## Homo sapiens A8K486 Peptidyl-prolyl cis-trans isomerase

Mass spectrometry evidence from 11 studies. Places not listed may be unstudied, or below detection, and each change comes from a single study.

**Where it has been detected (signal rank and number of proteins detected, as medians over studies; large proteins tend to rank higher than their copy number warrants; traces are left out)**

T2 cells; rank 32 of 4700 (1 study)
coronary artery smooth muscle cells; rank 36 of 3600 (2 studies, 28 to 43)
gingival fibroblasts (Homo sapiens with Human alphaherpesvirus 1); rank 50 of 5200 (1 study)
craniopharyngioma; rank 110 of 5300 (1 study)
kidney perfusate; rank 30 of 310 (1 study)
liver microtissues; rank 78 of 1300 (1 study)
mitral valve; rank 85 of 780 (1 study)
liver perfusate; rank 110 of 170 (1 study)

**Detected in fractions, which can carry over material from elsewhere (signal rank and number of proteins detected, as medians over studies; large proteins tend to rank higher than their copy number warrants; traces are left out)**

UL3 cells, acid-soluble proteins; rank 41 of 340 (1 study)
RPE-1 cells, culture medium; rank 110 of 410 (1 study)
RPE-1 cells, cell-derived extracellular matrix; rank 270 of 1200 (1 study)

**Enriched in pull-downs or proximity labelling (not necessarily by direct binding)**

streptavidin pull-downs of cell-surface proximity-labelled human MEL562 melanoma cells; TLR7 probe vs IgG control: 17× (n=3)